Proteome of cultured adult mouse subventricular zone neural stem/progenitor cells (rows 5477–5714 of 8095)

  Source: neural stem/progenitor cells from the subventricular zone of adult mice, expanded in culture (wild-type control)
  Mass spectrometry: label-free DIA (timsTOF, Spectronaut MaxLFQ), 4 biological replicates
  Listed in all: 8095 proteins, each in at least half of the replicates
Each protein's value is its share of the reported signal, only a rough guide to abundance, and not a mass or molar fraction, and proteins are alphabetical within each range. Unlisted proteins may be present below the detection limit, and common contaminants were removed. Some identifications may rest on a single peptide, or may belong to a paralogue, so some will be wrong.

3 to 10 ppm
gene,description
Abca3,Phospholipid-transporting ATPase ABCA3
Abt1,Activator of basal transcription 1
Adnp2,Activity-dependent neuroprotector homeobox protein 2
Akr1b8,Aldose reductase-related protein 2
Alg9,"Alpha-1,2-mannosyltransferase ALG9"
Ankrd40,Ankyrin repeat domain-containing protein 40
Apbb2,Amyloid beta precursor protein binding family B member 2
Arhgap11a,Rho GTPase-activating protein 11A
Ascl1,Achaete-scute homolog 1
Asf1b,Histone chaperone ASF1B
Atf2,Cyclic AMP-dependent transcription factor ATF-2
Atg2a,Autophagy-related protein 2 homolog A
Atg4a,Cysteine protease ATG4A
Atg9a,Autophagy-related protein 9A
Atp6v0c,V-type proton ATPase 16 kDa proteolipid subunit c
Bbc3,Bcl-2-binding component 3
Bet1,BET1 homolog
Bsdc1,BSD domain-containing protein 1
Bub1,Mitotic checkpoint serine/threonine-protein kinase BUB1
Camk2a,Calcium/calmodulin-dependent protein kinase type II subunit alpha
Cbx8,Chromobox protein homolog 8
Ccdc102a,Coiled-coil domain-containing protein 102A
Ccdc91,Coiled-coil domain-containing protein 91
Cd63,CD63 antigen
Cenpk,Centromere protein K
Cenpt,Centromere protein T
Chd9,Chromodomain-helicase-DNA-binding protein 9
Chka,Choline kinase alpha
Chlsn,Cholesin
Chmp2b,Charged multivesicular body protein 2b
Clasrp,CLK4-associating serine/arginine rich protein
Clec16a,Protein CLEC16A
Clip3,CAP-Gly domain-containing linker protein 3
Cog6,Conserved oligomeric Golgi complex subunit 6
Coq3,"Ubiquinone biosynthesis O-methyltransferase, mitochondrial"
Crlf3,Cytokine receptor-like factor 3
Cspg5,Chondroitin sulfate proteoglycan 5
Csrp2,Cysteine and glycine-rich protein 2
Ctdnep1,CTD nuclear envelope phosphatase 1
Cttnbp2,Cortactin-binding protein 2
Dab2,Disabled homolog 2
Dcun1d2,DCN1-like protein 2
Ddr2,Discoidin domain-containing receptor 2
Dhx40,Probable ATP-dependent RNA helicase DHX40
Diaph3,Protein diaphanous homolog 3
Dis3l,DIS3-like exonuclease 1
Dlg4,Disks large homolog 4
Dlg5,Disks large homolog 5
Dmac1,Distal membrane-arm assembly complex protein 1
Dnajc25,DnaJ homolog subfamily C member 25
Dnajc5,DnaJ homolog subfamily C member 5
Dnm3,Dynamin-3
Dnmbp,Dynamin-binding protein
Dolpp1,Dolichyldiphosphatase 1
Dop1a,Protein DOP1A
Dpy19l1,Protein C-mannosyl-transferase DPY19L1
Eef1akmt4,EEF1A lysine methyltransferase 4
Elavl2,ELAV-like protein 2
Endod1,Endonuclease domain-containing 1 protein
Engase,Cytosolic endo-beta-N-acetylglucosaminidase
Enpp5,Ectonucleotide pyrophosphatase/phosphodiesterase family member 5
Epc2,Enhancer of polycomb homolog 2
Etv4,ETS translocation variant 4
Etv5,ETS translocation variant 5
Ext1,Exostosin-1
Fam111a,Serine protease FAM111A
Fam181b,Protein FAM181B
Fam193b,Protein FAM193B
Fam234a,Protein FAM234A
Fcf1,rRNA-processing protein FCF1 homolog
Fkbp11,Peptidyl-prolyl cis-trans isomerase FKBP11
Fkbpl,FK506-binding protein-like
Flcn,Folliculin
Fndc3a,Fibronectin type-III domain-containing protein 3A
Fv1,Friend virus susceptibility protein 1
Galnt17,Polypeptide N-acetylgalactosaminyltransferase 17
Gdap1l1,Ganglioside-induced differentiation-associated protein 1-like 1
Gnaz,Guanine nucleotide-binding protein G(z) subunit alpha
Golph3l,Golgi phosphoprotein 3-like
Gpsm2,G-protein-signaling modulator 2
Gramd1a,Protein Aster-A
Grk6,G protein-coupled receptor kinase 6
Gtf2h2,General transcription factor IIH subunit 2
Haus2,HAUS augmin-like complex subunit 2
Hsd17b11,Estradiol 17-beta-dehydrogenase 11
Hspbap1,HSPB1-associated protein 1
Iap,IgE-binding protein
Iftap,Intraflagellar transport-associated protein
Inka2,PAK4-inhibitor INKA2
Itprid2,Protein ITPRID2
Itprip,"Inositol 1,4,5-trisphosphate receptor-interacting protein"
Kansl3,KAT8 regulatory NSL complex subunit 3
Kat8,Histone acetyltransferase KAT8
Kcnab2,Voltage-gated potassium channel subunit beta-2
Kctd21,BTB/POZ domain-containing protein KCTD21
Kdm2b,Lysine-specific demethylase 2B
Kiaa2013,Uncharacterized protein KIAA2013
Krit1,Krev interaction trapped protein 1
L2hgdh,"L-2-hydroxyglutarate dehydrogenase, mitochondrial"
Ldlrad3,Low-density lipoprotein receptor class A domain-containing protein 3
Lmcd1,LIM and cysteine-rich domains protein 1
Lpcat4,Lysophospholipid acyltransferase LPCAT4
Lrrc42,Leucine-rich repeat-containing protein 42
Lrrn1,Leucine-rich repeat neuronal protein 1
Lyrm4,LYR motif-containing protein 4
Lysmd2,LysM and putative peptidoglycan-binding domain-containing protein 2
Madd,MAP kinase-activating death domain protein
Manea,"Glycoprotein endo-alpha-1,2-mannosidase"
Map6,Microtubule-associated protein 6
Mboat7,Membrane-bound acylglycerophosphatidylinositol O-acyltransferase MBOAT7
Mea1,Male-enhanced antigen 1
Meaf6,Chromatin modification-related protein MEAF6
Mfsd10,Major facilitator superfamily domain-containing protein 10
Micu2,"Calcium uptake protein 2, mitochondrial"
Mms22l,Protein MMS22-like
Mmtag2,Multiple myeloma tumor-associated protein 2 homolog
Mrpl20,Large ribosomal subunit protein bL20m
Mrpl48,Large ribosomal subunit protein mL48
Mrps18a,Large ribosomal subunit protein mL66
Msrb2,"Methionine-R-sulfoxide reductase B2, mitochondrial"
mt-Nd2,NADH-ubiquinone oxidoreductase chain 2
Mterf2,"Transcription termination factor 2, mitochondrial"
Mtif2,"Translation initiation factor IF-2, mitochondrial"
Mzt1,Mitotic-spindle organizing protein 1
Nbr1,Next to BRCA1 gene 1 protein
Ndor1,NADPH-dependent diflavin oxidoreductase 1
Ndrg2,Protein NDRG2
Nhlrc3,NHL repeat-containing protein 3
Nom1,Nucleolar MIF4G domain-containing protein 1
Nt5dc1,5'-nucleotidase domain-containing protein 1
Ntrk3,NT-3 growth factor receptor
Numb,Protein numb homolog
Nwd1,NACHT domain- and WD repeat-containing protein 1
Nxt2,NTF2-related export protein 2
Parl,"Presenilin-associated rhomboid-like protein, mitochondrial"
Parp3,Protein mono-ADP-ribosyltransferase PARP3
Pax6,Paired box protein Pax-6
Pbx3,Pre-B-cell leukemia transcription factor 3
Pdcd2l,Programmed cell death protein 2-like
Pdk1,"[Pyruvate dehydrogenase (acetyl-transferring)] kinase isozyme 1, mitochondrial"
Pdp1,"[Pyruvate dehydrogenase [acetyl-transferring]]-phosphatase 1, mitochondrial"
Peli1,E3 ubiquitin-protein ligase pellino homolog 1
Pex12,Peroxisome assembly protein 12
Pex6,Peroxisomal ATPase PEX6
Phf23,PHD finger protein 23
Phf8,Histone lysine demethylase PHF8
Phlpp2,PH domain leucine-rich repeat-containing protein phosphatase 2
Pias2,E3 SUMO-protein ligase PIAS2
Pigq,Phosphatidylinositol N-acetylglucosaminyltransferase subunit Q
Pja1,E3 ubiquitin-protein ligase Praja-1
Pja2,E3 ubiquitin-protein ligase Praja-2
Pkmyt1,Membrane-associated tyrosine- and threonine-specific cdc2-inhibitory kinase
Plekhh3,Pleckstrin homology domain-containing family H member 3
Pnisr,Arginine/serine-rich protein PNISR
Pnkd,Probable thioesterase PNKD
Pou3f4,"POU domain, class 3, transcription factor 4"
Ppp1r14c,Protein phosphatase 1 regulatory subunit 14C
Ppp1r1a,Protein phosphatase 1 regulatory subunit 1A
Ptov1,Prostate tumor-overexpressed gene 1 protein homolog
Q80WR5,UPF0688 protein C1orf174 homolog
Rab30,Ras-related protein Rab-30
Rabepk,Rab9 effector protein with kelch motifs
Ralbp1,RalA-binding protein 1
Rasa2,Ras GTPase-activating protein 2
Rcbtb2,RCC1 and BTB domain-containing protein 2
Rcor3,REST corepressor 3
Recql4,ATP-dependent DNA helicase Q4
Reep1,Receptor expression-enhancing protein 1
Retsat,"All-trans-retinol 13,14-reductase"
Rgs3,Regulator of G-protein signaling 3
Rnaseh1,Ribonuclease H1
Rnf168,E3 ubiquitin-protein ligase RNF168
Rnf220,E3 ubiquitin-protein ligase Rnf220
Romo1,Reactive oxygen species modulator 1
Rorb,Nuclear receptor ROR-beta
Rras,Ras-related protein R-Ras
Rsrc1,Serine/Arginine-related protein 53
S100a13,Protein S100-A13
Samd1,Sterile alpha motif domain-containing protein 1
Sdc3,Syndecan-3
Sde2,Splicing regulator SDE2
Sepsecs,O-phosphoseryl-tRNA(Sec) selenium transferase
Slc16a1,Monocarboxylate transporter 1
Slc1a2,Excitatory amino acid transporter 2
Slc38a10,Solute carrier family 38 member 10
Slc38a7,Sodium-coupled neutral amino acid transporter 7
Slc9a7,Sodium/hydrogen exchanger 7
Smcr8,Guanine nucleotide exchange protein SMCR8
Smim8,Small integral membrane protein 8
Smyd3,Histone-lysine N-methyltransferase SMYD3
Snca,Alpha-synuclein
Snx15,Sorting nexin-15
Snx25,Sorting nexin-25
Sorbs2,Sorbin and SH3 domain-containing protein 2
Spg21,Maspardin
Spout1,28S rRNA (uridine-N(3))-methyltransferase
Srd5a3,Polyprenal reductase
Stk10,Serine/threonine-protein kinase 10
Stom,Stomatin
Tada3,Transcriptional adapter 3
Taf7,Transcription initiation factor TFIID subunit 7
Taok3,Serine/threonine-protein kinase TAO3
Tbc1d24,TBC1 domain family member 24
Tbpl1,TATA box-binding protein-like 1
Them6,Protein THEM6
Tinf2,TERF1-interacting nuclear factor 2
Tlk2,Serine/threonine-protein kinase tousled-like 2
Tmem222,Transmembrane protein 222
Tnip1,TNFAIP3-interacting protein 1
Tpst1,Protein-tyrosine sulfotransferase 1
Traf7,E3 ubiquitin-protein ligase TRAF7
Trub1,Pseudouridylate synthase TRUB1
Tsku,Tsukushi
Tstd3,Thiosulfate sulfurtransferase/rhodanese-like domain-containing protein 3
Ttc33,Tetratricopeptide repeat protein 33
Ube2b,Ubiquitin-conjugating enzyme E2 B
Ubtd2,Ubiquitin domain-containing protein 2
Uevld,Ubiquitin-conjugating enzyme E2 variant 3
Usp13,Ubiquitin carboxyl-terminal hydrolase 13
Usp2,Ubiquitin carboxyl-terminal hydrolase 2
Usp25,Ubiquitin carboxyl-terminal hydrolase 25
Usp46,Ubiquitin carboxyl-terminal hydrolase 46
Vamp4,Vesicle-associated membrane protein 4
Wdr45b,WD repeat domain phosphoinositide-interacting protein 3
Wdr59,GATOR2 complex protein WDR59
Wdr83,WD repeat domain-containing protein 83
Wdr89,WD repeat-containing protein 89
Yrdc,Threonylcarbamoyl-AMP synthase
Zfp41,Zinc finger protein 41
Zfp91,E3 ubiquitin-protein ligase ZFP91
Zgpat,Zinc finger CCCH-type with G patch domain-containing protein
Zhx1,Zinc fingers and homeoboxes protein 1
Znf521,Zinc finger protein 521
Znf668,Zinc finger protein 668
Znhit2,Zinc finger HIT domain-containing protein 2
Znhit6,Box C/D snoRNA protein 1
Zscan21,Zinc finger and SCAN domain-containing protein 21
Zswim9,Uncharacterized protein ZSWIM9